Drosophila melanogaster Dmel\CG42354 (Uncharacterized protein, isoform F) [M9PHV4]

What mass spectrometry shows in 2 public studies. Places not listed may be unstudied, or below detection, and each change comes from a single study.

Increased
• P. entomophila infection (6 h) vs uninfected, in dissected guts of adult male Drosophila melanogaster: 2.5× (n=5)
• P. entomophila infection (16 h) vs uninfected, in dissected guts of adult male Drosophila melanogaster: 2.5× (n=5)

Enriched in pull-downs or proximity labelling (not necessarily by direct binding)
• dSTING-MiniTurbo pull-down vs EGFP control, in streptavidin pull-downs of biotinylated proteins from Drosophila S2 cells: 3.8× (n=6)